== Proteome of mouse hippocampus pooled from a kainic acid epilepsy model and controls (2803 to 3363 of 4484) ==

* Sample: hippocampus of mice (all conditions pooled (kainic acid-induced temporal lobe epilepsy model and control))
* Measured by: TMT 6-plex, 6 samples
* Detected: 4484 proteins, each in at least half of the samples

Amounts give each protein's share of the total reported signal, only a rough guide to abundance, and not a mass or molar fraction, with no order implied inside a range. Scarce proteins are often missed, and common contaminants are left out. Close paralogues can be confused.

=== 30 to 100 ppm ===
* A2ml1 – Alpha-2-macroglobulin-like protein 1
* Abcf3 – ATP-binding cassette sub-family F member 3
* Abcg1 – ATP-binding cassette sub-family G member 1
* Abhd3 – Phospholipase ABHD3
* Acbd6 – Acyl-CoA-binding domain-containing protein 6
* Ache – Acetylcholinesterase
* Acox1 – Peroxisomal acyl-coenzyme A oxidase 1
* Adcy1 – Adenylate cyclase type 1
* Adcy8 – Adenylate cyclase type 8
* Adi1 – Acireductone dioxygenase
* Agfg2 – Arf-GAP domain and FG repeat-containing protein 2
* Ak2 – Adenylate kinase 2, mitochondrial
* Akap7 – A-kinase anchor protein 7 isoform alpha
* Alg11 – GDP-Man:Man(3)GlcNAc(2)-PP-Dol alpha-1,2-mannosyltransferase
* Alpl – Alkaline phosphatase, tissue-nonspecific isozyme
* Ambp – Protein AMBP
* Amdhd2 – N-acetylglucosamine-6-phosphate deacetylase
* Amt – Aminomethyltransferase, mitochondrial
* Ankrd13d – Ankyrin repeat domain-containing protein 13D
* Ano10 – Anoctamin-10
* Ap3s2 – AP-3 complex subunit sigma-2
* Apex1 – DNA repair nuclease/redox regulator APEX1
* Aplp1 – Amyloid beta precursor like protein 1
* Aplp2 – Amyloid beta precursor like protein 2
* Appl2 – DCC-interacting protein 13-beta
* Arhgap25 – Rho GTPase-activating protein 25
* Arpp19 – cAMP-regulated phosphoprotein 19
* Arsa – Arylsulfatase A
* Ate1 – Arginyl-tRNA--protein transferase 1
* Atg16l1 – Autophagy-related protein 16-1
* Atg2a – Autophagy-related protein 2 homolog A
* Atg4b – Cysteine protease ATG4B
* Atl3 – Atlastin-3
* Atp2c1 – Calcium-transporting ATPase type 2C member 1
* Atp6ap2 – Renin receptor
* Atp8a2 – Phospholipid-transporting ATPase IB
* Atpaf2 – ATP synthase mitochondrial F1 complex assembly factor 2
* Atxn2l – Ataxin-2-like protein
* B2m – Beta-2-microglobulin
* Bag4 – BAG family molecular chaperone regulator 4
* Bax – Apoptosis regulator BAX
* Bcam – Basal cell adhesion molecule
* Bcar1 – Breast cancer anti-estrogen resistance protein 1
* Bckdha – 2-oxoisovalerate dehydrogenase subunit alpha, mitochondrial
* Bckdhb – 2-oxoisovalerate dehydrogenase subunit beta, mitochondrial
* Becn1 – Beclin-1
* Birc6 – Dual E2 ubiquitin-conjugating enzyme/E3 ubiquitin-protein ligase BIRC6
* Bloc1s1 – Biogenesis of lysosome-related organelles complex 1 subunit 1
* Bmpr2 – Bone morphogenetic protein receptor type-2
* Bola1 – BolA-like protein 1
* Bola2 – BolA-like protein 2
* Bpnt2 – Golgi-resident adenosine 3',5'-bisphosphate 3'-phosphatase
* Brinp2 – BMP/retinoic acid-inducible neural-specific protein 2
* Btbd8 – BTB/POZ domain-containing protein 8
* Btf3l4 – Transcription factor BTF3 homolog 4
* Ca7 – Carbonic anhydrase 7
* Cacna1b – Voltage-dependent N-type calcium channel subunit alpha-1B
* Cacnb1 – Voltage-dependent L-type calcium channel subunit beta-1
* Cacng2 – Voltage-dependent calcium channel gamma-2 subunit
* Carm1 – Histone-arginine methyltransferase CARM1
* Castor2 – Cytosolic arginine sensor for mTORC1 subunit 2
* Cbl – E3 ubiquitin-protein ligase CBL
* Cbr4 – 3-oxoacyl-[acyl-carrier-protein] reductase
* Ccar1 – Cell division cycle and apoptosis regulator protein 1
* Ccdc47 – PAT complex subunit CCDC47
* Ccdc51 – Mitochondrial potassium channel
* Ccdc9 – Coiled-coil domain-containing protein 9
* Ccm2 – Cerebral cavernous malformations protein 2 homolog
* Ccny – Cyclin-Y
* Cd9 – CD9 antigen
* Cdc23 – Cell division cycle protein 23 homolog
* Cdip1 – Cell death-inducing p53-target protein 1
* Cdipt – CDP-diacylglycerol--inositol 3-phosphatidyltransferase
* Cdk5rap3 – CDK5 regulatory subunit-associated protein 3
* Celsr2 – Cadherin EGF LAG seven-pass G-type receptor 2
* Cep126 – Centrosomal protein of 126 kDa
* Cers2 – Ceramide synthase 2
* Cfdp1 – Craniofacial development protein 1
* Cfh – Complement factor H
* Chd4 – Chromodomain-helicase-DNA-binding protein 4
* Cherp – Calcium homeostasis endoplasmic reticulum protein
* Chga – Chromogranin-A
* Chkb – Choline/ethanolamine kinase
* Chmp2b – Charged multivesicular body protein 2b
* Cirbp – Cold-inducible RNA-binding protein
* Cldnd1 – Claudin domain-containing protein 1
* Clic1 – Chloride intracellular channel protein 1
* Clip3 – CAP-Gly domain-containing linker protein 3
* Clstn3 – Calsyntenin-3
* Cnn1 – Calponin-1
* Cnnm1 – Metal transporter CNNM1
* Cnnm2 – Metal transporter CNNM2
* Cnnm3 – Metal transporter CNNM3
* Cnpy3 – Protein canopy homolog 3
* Commd6 – COMM domain-containing protein 6
* Coq5 – 2-methoxy-6-polyprenyl-1,4-benzoquinol methylase, mitochondrial
* Coq6 – Ubiquinone biosynthesis monooxygenase COQ6, mitochondrial
* Coq8a – Atypical kinase COQ8A, mitochondrial
* Cpd – Carboxypeptidase D
* Cpeb2 – Cytoplasmic polyadenylation element-binding protein 2
* Cpped1 – Serine/threonine-protein phosphatase CPPED1
* Cr1l – Complement component receptor 1-like protein
* Crtc1 – CREB-regulated transcription coactivator 1
* Csad – Cysteine sulfinic acid decarboxylase
* Csnk1d/Csnk1e – Casein kinase I isoform delta
* Cstf2 – Cleavage stimulation factor subunit 2
* Ctsa – Lysosomal protective protein
* Cuta – Protein CutA
* Cutc – Copper homeostasis protein cutC homolog
* Daam2 – Disheveled-associated activator of morphogenesis 2
* Dab2ip – Disabled homolog 2-interacting protein
* Dag1 – Dystroglycan 1
* Dao – D-amino-acid oxidase
* Dcakd – Dephospho-CoA kinase domain-containing protein
* Dcun1d2 – DCN1-like protein 2
* Ddhd2 – Triacylglycerol hydrolase DDHD2
* Ddx21 – Nucleolar RNA helicase 2
* Ddx3y – ATP-dependent RNA helicase DDX3Y
* Ddx46 – Probable ATP-dependent RNA helicase DDX46
* Dennd5b – DENN domain-containing protein 5B
* Des – Desmin
* Dmac1 – Distal membrane-arm assembly complex protein 1
* Dmac2l – ATP synthase subunit s, mitochondrial
* Dmwd – Dystrophia myotonica WD repeat-containing protein
* Dnajb11 – DnaJ homolog subfamily B member 11
* Dnajb12 – DnaJ homolog subfamily B member 12
* Dnajc10 – DnaJ homolog subfamily C member 10
* Dnajc16 – DnaJ homolog subfamily C member 16
* Dnlz – DNL-type zinc finger protein
* Dpm1 – Dolichol-phosphate mannosyltransferase subunit 1
* Drg1 – Developmentally-regulated GTP-binding protein 1
* Dtd2 – D-aminoacyl-tRNA deacylase 2
* Dusp3 – Dual specificity protein phosphatase 3
* Dynll2 – Dynein light chain 2, cytoplasmic
* Edc4 – Enhancer of mRNA-decapping protein 4
* Ei24 – Etoposide-induced protein 2.4
* Eif2b2 – Translation initiation factor eIF2B subunit beta
* Eif3m – Eukaryotic translation initiation factor 3 subunit M
* Eif4e – Eukaryotic translation initiation factor 4E
* Elavl3 – ELAV-like protein 3
* Elfn2 – Protein phosphatase 1 regulatory subunit 29
* Elmo1 – Engulfment and cell motility protein 1
* Emc10 – ER membrane protein complex subunit 10
* Emc2 – ER membrane protein complex subunit 2
* Emd – Emerin
* Emp2 – Epithelial membrane protein 2
* Endog – Endonuclease G, mitochondrial
* Engase – Cytosolic endo-beta-N-acetylglucosaminidase
* Enpp2 – Autotaxin
* Enpp5 – Ectonucleotide pyrophosphatase/phosphodiesterase family member 5
* Epha7 – Ephrin type-A receptor 7
* Erg28 – Ergosterol biosynthetic protein 28 homolog
* Erlec1 – Endoplasmic reticulum lectin 1
* Erlin1 – Erlin-1
* Etnppl – Ethanolamine-phosphate phospho-lyase
* F8a1 – 40-kDa huntingtin-associated protein
* Faah – Fatty-acid amide hydrolase 1
* Fahd2a – Oxaloacetate tautomerase Fahd2a, mitochondrial
* Fam171a2 – Protein FAM171A2
* Fam171b – Protein FAM171B
* Fam91a1 – Protein FAM91A1
* Fbl – rRNA 2'-O-methyltransferase fibrillarin
* Fbll1 – RNA 2'-O-methyltransferase FBLL1
* Fbxl15 – F-box/LRR-repeat protein 15
* Fbxo22 – F-box only protein 22
* Fbxo6 – F-box only protein 6
* Fcsk – L-fucose kinase
* Fgg – Fibrinogen gamma chain
* Fhip1b – FHF complex subunit HOOK-interacting protein 1B
* Fhl2 – Four and a half LIM domains protein 2
* Fibp – Acidic fibroblast growth factor intracellular-binding protein
* Fkbp15 – FK506-binding protein 15
* Fkbp5 – Peptidyl-prolyl cis-trans isomerase FKBP5
* Fn1 – Fibronectin
* Fntb – Protein farnesyltransferase subunit beta
* Fsd1l – FSD1-like protein
* Fxr2 – RNA-binding protein FXR2
* G3bp1 – Ras GTPase-activating protein-binding protein 1
* Gabra3 – Gamma-aminobutyric acid receptor subunit alpha-3
* Gatm – Glycine amidinotransferase, mitochondrial
* Gcat – 2-amino-3-ketobutyrate coenzyme A ligase, mitochondrial
* Gcc2 – GRIP and coiled-coil domain-containing protein 2
* Gdpd1 – Lysophospholipase D GDPD1
* Gfra1 – GDNF family receptor alpha-1
* Gfus – GDP-L-fucose synthase
* Gid8 – Glucose-induced degradation protein 8 homolog
* Gldc – Glycine dehydrogenase (decarboxylating), mitochondrial
* Glra2/Glra4/Glra1/… – Glycine receptor subunit alpha-2
* Gmppa – Mannose-1-phosphate guanylyltransferase regulatory subunit alpha
* Gmppb – Mannose-1-phosphate guanylyltransferase catalytic subunit beta
* Gmpr2 – GMP reductase 2
* Gnai3 – Guanine nucleotide-binding protein G(i) subunit alpha-3
* Gng10 – Guanine nucleotide-binding protein G(I)/G(S)/G(O) subunit gamma-10
* Golga3 – Golgin subfamily A member 3
* Gpc4 – Glypican-4
* Gpc5 – Glypican-5
* Gpr37l1 – G-protein coupled receptor 37-like 1
* Gprasp2 – G-protein coupled receptor-associated sorting protein 2
* Grcc10 – Protein C10
* Grid1 – Glutamate receptor ionotropic, delta-1
* Grm7 – Metabotropic glutamate receptor 7
* Gsdme – Gasdermin-E
* Gstz1 – Maleylacetoacetate isomerase
* Gtf2f2 – General transcription factor IIF subunit 2
* Gucy1a1 – Guanylate cyclase soluble subunit alpha-1
* Hacd3 – Very-long-chain (3R)-3-hydroxyacyl-CoA dehydratase 3
* Haghl – Hydroxyacylglutathione hydrolase-like protein
* Hdac1 – Histone deacetylase 1
* Hdac6 – Protein deacetylase HDAC6
* Hdhd3 – Haloacid dehalogenase-like hydrolase domain-containing protein 3
* Heatr5b – HEAT repeat-containing protein 5B
* Hepacam – Hepatic and glial cell adhesion molecule
* Hspa13 – Heat shock 70 kDa protein 13
* Hspbp1 – Hsp70-binding protein 1
* Htatip2 – Protein HTATIP2
* Htra1 – Serine protease HTRA1
* Iah1 – Isoamyl acetate-hydrolyzing esterase 1 homolog
* Iba57 – Iron-sulfur cluster assembly factor IBA57, mitochondrial
* Igf1r – Insulin-like growth factor 1 receptor
* Iglon5 – IgLON family member 5
* Ildr2 – Immunoglobulin-like domain-containing receptor 2
* Ilf2 – Interleukin enhancer-binding factor 2
* Ilvbl – 2-hydroxyacyl-CoA lyase 2
* Ipo4 – Importin-4
* Iqcb1 – IQ calmodulin-binding motif-containing protein 1
* Isoc1 – Isochorismatase domain-containing protein 1
* Ist1 – IST1 homolog
* Itfg1 – T-cell immunomodulatory protein
* Itga1 – Integrin alpha-1
* Itgb2 – Integrin beta-2
* Itm2c – Integral membrane protein 2C
* Katnb1 – Katanin p80 WD40 repeat-containing subunit B1
* Kazn – Kazrin
* Kcna4 – Potassium voltage-gated channel subfamily A member 4
* Kcnc1 – Voltage-gated potassium channel KCNC1
* Kcnip4 – Kv channel-interacting protein 4
* Kcnq2 – Potassium voltage-gated channel subfamily KQT member 2
* Kiaa1549 – UPF0606 protein KIAA1549
* Kif1b – Kinesin-like protein KIF1B
* Kifap3 – Kinesin-associated protein 3
* Klhl22 – Kelch-like protein 22
* Ksr1 – Kinase suppressor of Ras 1
* Kyat3 – Kynurenine--oxoglutarate transaminase 3
* Lamb1 – Laminin subunit beta-1
* Lamp5 – Lysosome-associated membrane glycoprotein 5
* Lamtor1 – Ragulator complex protein LAMTOR1
* Lamtor3 – Ragulator complex protein LAMTOR3
* Lcp1 – Plastin-2
* Letmd1 – LETM1 domain-containing protein 1
* Lhpp – Phospholysine phosphohistidine inorganic pyrophosphate phosphatase
* Limch1 – LIM and calponin homology domains-containing protein 1
* Lin7b – Protein lin-7 homolog B
* Lin7c – Protein lin-7 homolog C
* Lmbrd1 – Lysosomal cobalamin transport escort protein LMBD1
* Lrp1b – Low-density lipoprotein receptor-related protein 1B
* Lrp2 – Low-density lipoprotein receptor-related protein 2
* Lrrfip2 – Leucine-rich repeat flightless-interacting protein 2
* Lsm2 – U6 snRNA-associated Sm-like protein LSm2
* Lsm4 – U6 snRNA-associated Sm-like protein LSm4
* Lsm8 – U6 snRNA-associated Sm-like protein LSm8
* Luc7l – Putative RNA-binding protein Luc7-like 1
* Lzts3 – Leucine zipper putative tumor suppressor 3
* Macrod2 – ADP-ribose glycohydrolase MACROD2
* Map2k7 – Dual specificity mitogen-activated protein kinase kinase 7
* Map3k5 – Mitogen-activated protein kinase kinase kinase 5
* Mapk8 – Mitogen-activated protein kinase 8
* Matk – Megakaryocyte-associated tyrosine-protein kinase
* Mavs – Mitochondrial antiviral-signaling protein
* Mb – Myoglobin
* Mcee – Methylmalonyl-CoA epimerase, mitochondrial
* Mcts1 – Malignant T-cell-amplified sequence 1
* Mdga2 – MAM domain-containing glycosylphosphatidylinositol anchor protein 2
* Megf8 – Multiple epidermal growth factor-like domains protein 8
* Megf9 – Multiple epidermal growth factor-like domains protein 9
* Metap1 – Methionine aminopeptidase 1
* Mfge8 – Lactadherin
* Mfn1 – Mitofusin-1
* Mfsd4a – Major facilitator superfamily domain-containing protein 4A
* Mgst1 – Microsomal glutathione S-transferase 1
* Micall1 – MICAL-like protein 1
* Mindy2 – Ubiquitin carboxyl-terminal hydrolase MINDY-2
* Mios – GATOR2 complex protein MIOS
* Mlst8 – Target of rapamycin complex subunit LST8
* Mlycd – Malonyl-CoA decarboxylase, mitochondrial
* Mmaa – Methylmalonic aciduria type A homolog, mitochondrial
* Mob2 – MOB kinase activator 2
* Mogs – Mannosyl-oligosaccharide glucosidase
* Mon2 – Protein MON2 homolog
* Mprip – Myosin phosphatase Rho-interacting protein
* Mrpl47 – Large ribosomal subunit protein uL29m
* Mrpl49 – Large ribosomal subunit protein mL49
* Mrpl53 – Large ribosomal subunit protein mL53
* Mrps16 – Small ribosomal subunit protein bS16m
* Mrps18b – Small ribosomal subunit protein mS40
* Mrps2 – Small ribosomal subunit protein uS2m
* Mrps28 – Small ribosomal subunit protein bS1m
* Mrps5 – Small ribosomal subunit protein uS5m
* Mrrf – Ribosome-recycling factor, mitochondrial
* Mrs2 – Magnesium transporter MRS2 homolog, mitochondrial
* Msrb2 – Methionine-R-sulfoxide reductase B2, mitochondrial
* Mta2 – Metastasis-associated protein MTA2
* Mtatp8 – ATP synthase F(0) complex subunit 8
* Mtch1 – Mitochondrial carrier homolog 1
* Mtfp1 – Mitochondrial fission process protein 1
* Mtmr12 – Myotubularin-related protein 12
* Mtmr9 – Myotubularin-related protein 9
* Mtnd4 – NADH-ubiquinone oxidoreductase chain 4
* Mtnd5 – NADH-ubiquinone oxidoreductase chain 5
* Mtss2 – Protein MTSS 2
* Mul1 – Mitochondrial ubiquitin ligase activator of NFKB 1
* Mup2/Mup18/Mup1/… – Major urinary protein 2
* Mvp – Major vault protein
* Myg1 – MYG1 exonuclease
* Mylk – Myosin light chain kinase, smooth muscle
* Naa11/Naa10 – N-alpha-acetyltransferase 11
* Naa50 – N-alpha-acetyltransferase 50
* Naaa – N-acylethanolamine-hydrolyzing acid amidase
* Nagk – N-acetyl-D-glucosamine kinase
* Ncstn – Nicastrin
* Ndufaf5 – Arginine-hydroxylase NDUFAF5, mitochondrial
* Ndufaf7 – Protein arginine methyltransferase NDUFAF7, mitochondrial
* Ndufb3 – NADH dehydrogenase [ubiquinone] 1 beta subcomplex subunit 3
* Ndufb6 – NADH dehydrogenase [ubiquinone] 1 beta subcomplex subunit 6
* Necap2 – Adaptin ear-binding coat-associated protein 2
* Nek9 – Serine/threonine-protein kinase Nek9
* Ngly1 – Peptide-N(4)-(N-acetyl-beta-glucosaminyl)asparagine amidase
* Nhlrc2 – NHL repeat-containing protein 2
* Nhp2 – H/ACA ribonucleoprotein complex subunit 2
* Nkiras1 – NF-kappa-B inhibitor-interacting Ras-like protein 1
* Nlgn2 – Neuroligin-2
* Npc2 – NPC intracellular cholesterol transporter 2
* Npl – N-acetylneuraminate lyase
* Nsun2 – RNA cytosine C(5)-methyltransferase NSUN2
* Nt5m – 5'(3')-deoxyribonucleotidase, mitochondrial
* Ntrk3 – NT-3 growth factor receptor
* Nudt16 – U8 snoRNA-decapping enzyme
* Numb – Protein numb homolog
* Nup210 – Nuclear pore membrane glycoprotein 210
* Nup214 – Nuclear pore complex protein Nup214
* Nup62 – Nuclear pore glycoprotein p62
* Nup93 – Nuclear pore complex protein Nup93
* Nup98 – Nuclear pore complex protein Nup98-Nup96
* Nxt2/Nxt1 – NTF2-related export protein 2
* Olfm2 – Noelin-2
* Opa3 – Optic atrophy 3 protein homolog
* Ophn1 – Oligophrenin-1
* Osbpl10 – Oxysterol-binding protein-related protein 10
* Osbpl2 – Oxysterol-binding protein-related protein 2
* Osgep – tRNA N6-adenosine threonylcarbamoyltransferase
* Otud7a – OTU domain-containing protein 7A
* P2ry12 – P2Y purinoceptor 12
* Pabpn1 – Polyadenylate-binding protein 2
* Pacs2 – Phosphofurin acidic cluster sorting protein 2
* Pak3 – Serine/threonine-protein kinase PAK 3
* Parl – Presenilin-associated rhomboid-like protein, mitochondrial
* Pcp4 – Calmodulin regulator protein PCP4
* Pdcd5 – Programmed cell death protein 5
* Pdgfrb – Platelet-derived growth factor receptor beta
* Pdlim5 – PDZ and LIM domain protein 5
* Pdxdc1 – Pyridoxal-dependent decarboxylase domain-containing protein 1
* Pgm3 – Phosphoacetylglucosamine mutase
* Phf5a – PHD finger-like domain-containing protein 5A
* Pigt – GPI-anchor transamidase component PIGT
* Pik3r1 – Phosphatidylinositol 3-kinase regulatory subunit alpha
* Pikfyve – 1-phosphatidylinositol 3-phosphate 5-kinase
* Pisd – Phosphatidylserine decarboxylase proenzyme, mitochondrial
* Plcb3 – 1-phosphatidylinositol 4,5-bisphosphate phosphodiesterase beta-3
* Plcd3 – 1-phosphatidylinositol 4,5-bisphosphate phosphodiesterase delta-3
* Pllp – Plasmolipin
* Pls1 – Plastin-1
* Pltp – Phospholipid transfer protein
* Plxdc1 – Plexin domain-containing protein 1
* Plxnd1 – Plexin-D1
* Poldip2 – Polymerase delta-interacting protein 2
* Polr2h – DNA-directed RNA polymerases I, II, and III subunit RPABC3
* Pon2 – Serum paraoxonase/arylesterase 2
* Ppil1 – Peptidyl-prolyl cis-trans isomerase-like 1
* Ppp1r14c – Protein phosphatase 1 regulatory subunit 14C
* Ppp2cb – Serine/threonine-protein phosphatase 2A catalytic subunit beta isoform
* Ppp6r2 – Serine/threonine-protein phosphatase 6 regulatory subunit 2
* Praf2 – PRA1 family protein 2
* Prdx4 – Peroxiredoxin-4
* Prelid3a – PRELI domain containing protein 3A
* Prkag1 – 5'-AMP-activated protein kinase subunit gamma-1
* Prkg1 – cGMP-dependent protein kinase 1
* Prpf4 – U4/U6 small nuclear ribonucleoprotein Prp4
* Prps2 – Ribose-phosphate pyrophosphokinase 2
* Prpsap1 – Phosphoribosyl pyrophosphate synthase-associated protein 1
* Prrt1 – Proline-rich transmembrane protein 1
* Prune2 – Protein prune homolog 2
* Psd – PH and SEC7 domain-containing protein 1
* Psd2 – PH and SEC7 domain-containing protein 2
* Psme2 – Proteasome activator complex subunit 2
* Ptdss1 – Phosphatidylserine synthase 1
* Ptn – Pleiotrophin
* Ptprg – Receptor-type tyrosine-protein phosphatase gamma
* Ptrh2 – Peptidyl-tRNA hydrolase 2, mitochondrial
* Ptrhd1 – Putative peptidyl-tRNA hydrolase PTRHD1
* Pygl – Glycogen phosphorylase, liver form
* Q8VE95 – UPF0598 protein C8orf82 homolog
* Q9D9H8 – Mitochondrial protein C2orf69 homolog
* Qrsl1 – Glutamyl-tRNA(Gln) amidotransferase subunit A, mitochondrial
* Rabggtb – Geranylgeranyl transferase type-2 subunit beta
* Ranbp6 – Ran-binding protein 6
* Rars2 – Probable arginine--tRNA ligase, mitochondrial
* Rasgrp2 – RAS guanyl-releasing protein 2
* Rbm10 – RNA-binding protein 10
* Rbm12 – RNA-binding protein 12
* Rbm17 – Splicing factor 45
* Rbm22 – Pre-mRNA-splicing factor RBM22
* Rbm25 – RNA-binding protein 25
* Reep1 – Receptor expression-enhancing protein 1
* Reps1 – RalBP1-associated Eps domain-containing protein 1
* Reps2 – RalBP1-associated Eps domain-containing protein 2
* Rexo2 – Oligoribonuclease, mitochondrial
* Rgs8 – Regulator of G-protein signaling 8
* Rhot2 – Mitochondrial Rho GTPase 2
* Ripor1 – Rho family-interacting cell polarization regulator 1
* Rmdn1 – Regulator of microtubule dynamics protein 1
* Rnf40 – E3 ubiquitin-protein ligase BRE1B
* Rpa1 – Replication protein A 70 kDa DNA-binding subunit
* Rpl36 – Large ribosomal subunit protein eL36
* Rpl37a – Large ribosomal subunit protein eL43
* Rpl6 – Large ribosomal subunit protein eL6
* Rps26 – Small ribosomal subunit protein eS26
* Rtn4ip1 – NAD(P)H oxidoreductase RTN4IP1, mitochondrial
* Rtn4rl2 – Reticulon-4 receptor-like 2
* Rufy2 – RUN and FYVE domain-containing protein 2
* Rwdd1 – RWD domain-containing protein 1
* S100a11 – Protein S100-A11
* S100a8 – Protein S100-A8
* Saal1 – Protein SAAL1
* Sanbr – SANT and BTB domain regulator of class switch recombination
* Sco2 – Protein SCO2 homolog, mitochondrial
* Scrn2 – Secernin-2
* Scyl1 – N-terminal kinase-like protein
* Sdhc – Succinate dehydrogenase cytochrome b560 subunit, mitochondrial
* Sec61a1 – Protein transport protein Sec61 subunit alpha isoform 1
* Sel1l – Protein sel-1 homolog 1
* Sema4a – Semaphorin-4A
* Serinc3 – Serine incorporator 3
* Serpina1e – Alpha-1-antitrypsin 1-5
* Serpina6 – Corticosteroid-binding globulin
* Sf3b4 – Splicing factor 3B subunit 4
* Shisa4 – Protein shisa-4
* Sirt3 – NAD-dependent protein deacetylase sirtuin-3
* Sirt5 – NAD-dependent protein deacylase sirtuin-5, mitochondrial
* Slc15a2 – Solute carrier family 15 member 2
* Slc25a10 – Mitochondrial dicarboxylate carrier
* Slc25a46 – Mitochondrial outer membrane protein SLC25A46
* Slc25a51 – Mitochondrial nicotinamide adenine dinucleotide transporter SLC25A51
* Slc2a13 – Proton myo-inositol cotransporter
* Slc33a1 – Acetyl-coenzyme A transporter 1
* Slc39a12 – Zinc transporter ZIP12
* Smarcb1 – SWI/SNF-related matrix-associated actin-dependent regulator of chromatin subfamily B member 1
* Smarce1 – SWI/SNF-related matrix-associated actin-dependent regulator of chromatin subfamily E member 1
* Smcr8 – Guanine nucleotide exchange protein SMCR8
* Smpd1 – Sphingomyelin phosphodiesterase
* Smyd5 – Protein-lysine N-trimethyltransferase SMYD5
* Snap29 – Synaptosomal-associated protein 29
* Snu13 – NHP2-like protein 1
* Son – Protein SON
* Spata2l – Spermatogenesis-associated protein 2-like protein
* Spg7 – Mitochondrial inner membrane m-AAA protease component paraplegin
* Spryd7 – SPRY domain-containing protein 7
* Sqstm1 – Sequestosome-1
* Sra1 – Steroid receptor RNA activator 1
* Srp9 – Signal recognition particle 9 kDa protein
* Srrm1 – Serine/arginine repetitive matrix protein 1
* Srrm2 – Serine/arginine repetitive matrix protein 2
* Ssrp1 – FACT complex subunit SSRP1
* Stag2 – Cohesin subunit SA-2
* Stard10 – START domain-containing protein 10
* Stat1 – Signal transducer and activator of transcription 1
* Stk11 – Serine/threonine-protein kinase STK11
* Stk24 – Serine/threonine-protein kinase 24
* Strbp – Spermatid perinuclear RNA-binding protein
* Stx16 – Syntaxin-16
* Stx18 – Syntaxin-18
* Sulf1 – Extracellular sulfatase Sulf-1
* Supv3l1 – ATP-dependent RNA helicase SUPV3L1, mitochondrial
* Syne2 – Nesprin-2
* Synm – Synemin
* Synrg – Synergin gamma
* Tbc1d15 – TBC1 domain family member 15
* Tbc1d17 – TBC1 domain family member 17
* Tbl2 – Transducin beta-like protein 2
* Tenm1 – Teneurin-1
* Tgm2 – Protein-glutamine gamma-glutamyltransferase 2
* Tgoln1/Tgoln2 – Trans-Golgi network integral membrane protein 1
* Them6 – Protein THEM6
* Thnsl2 – Threonine synthase-like 2
* Thoc7 – THO complex subunit 7 homolog
* Thtpa – Thiamine-triphosphatase
* Thumpd3 – tRNA (guanine(6)-N(2))-methyltransferase THUMP3
* Tlnrd1 – Talin rod domain-containing protein 1
* Tmcc1 – Transmembrane and coiled-coil domains protein 1
* Tmco1 – Calcium load-activated calcium channel
* Tmem126a – Transmembrane protein 126A
* Tmem201 – Transmembrane protein 201
* Tmem33 – Transmembrane protein 33
* Tmem43 – Transmembrane protein 43
* Tmem70 – Transmembrane protein 70, mitochondrial
* Tmod3 – Tropomodulin-3
* Tmx4 – Thioredoxin-related transmembrane protein 4
* Tnpo1 – Transportin-1
* Tns3 – Tensin-3
* Tom1 – Target of Myb1 membrane trafficking protein
* Tomm20 – Mitochondrial import receptor subunit TOM20 homolog
* Top1 – DNA topoisomerase 1
* Tph2 – Tryptophan 5-hydroxylase 2
* Tpmt – Thiopurine S-methyltransferase
* Trappc11 – Trafficking protein particle complex subunit 11
* Trip12 – E3 ubiquitin-protein ligase TRIP12
* Trp53i11 – Tumor protein p53-inducible protein 11
* Tsc2 – Tuberin
* Tspan7 – Tetraspanin-7
* Ttc39c – Tetratricopeptide repeat protein 39C
* Ttll12 – Tubulin--tyrosine ligase-like protein 12
* Ttyh3 – Protein tweety homolog 3
* Tub/Tulp3 – Tubby protein
* Tubgcp3 – Gamma-tubulin complex component 3
* Txndc17 – Thioredoxin domain-containing protein 17
* Ube2d1 – Ubiquitin-conjugating enzyme E2 D1
* Ube2j1 – Ubiquitin-conjugating enzyme E2 J1
* Ube2q1 – Ubiquitin-conjugating enzyme E2 Q1
* Ubl4a – Ubiquitin-like protein 4A
* Ublcp1 – Ubiquitin-like domain-containing CTD phosphatase 1
* Ubqln1 – Ubiquilin-1
* Ubqln4 – Ubiquilin-4
* Ubr1 – E3 ubiquitin-protein ligase UBR1
* Ubr3 – E3 ubiquitin-protein ligase UBR3
* Ubxn1 – UBX domain-containing protein 1
* Ubxn8 – UBX domain-containing protein 8
* Ufl1 – E3 UFM1-protein ligase 1
* Ugt1a7 – UDP-glucuronosyltransferase 1A7
* Uqcc2 – Ubiquinol-cytochrome c reductase complex assembly factor 2
* Urod – Uroporphyrinogen decarboxylase
* Usp10 – Ubiquitin carboxyl-terminal hydrolase 10
* Usp46/Usp12 – Ubiquitin carboxyl-terminal hydrolase 46
* Vamp2 – Vesicle-associated membrane protein 2
* Vipas39 – Spermatogenesis-defective protein 39 homolog
* Vps11 – Vacuolar protein sorting-associated protein 11 homolog
* Vps26a – Vacuolar protein sorting-associated protein 26A
* Vps41 – Vacuolar protein sorting-associated protein 41 homolog
* Vps4b – Vacuolar protein sorting-associated protein 4B
* Vti1a – Vesicle transport through interaction with t-SNAREs homolog 1A
* Wdr41 – WD repeat-containing protein 41
* Wdr45 – WD repeat domain phosphoinositide-interacting protein 4
* Wdr54 – WD repeat-containing protein 54
* Wdr77 – Methylosome protein WDR77
* Wipf2 – WAS/WASL-interacting protein family member 2
* Xirp2 – Xin actin-binding repeat-containing protein 2
* Xrn2 – 5'-3' exoribonuclease 2
* Yes1 – Tyrosine-protein kinase Yes
* Zfand1 – AN1-type zinc finger protein 1
* Zmiz1/Zmiz2 – Zinc finger MIZ domain-containing protein 1
* Zmpste24 – CAAX prenyl protease 1 homolog
* Znf330 – Zinc finger protein 330
* Znf512 – Zinc finger protein 512
* Zyg11b – Protein zyg-11 homolog B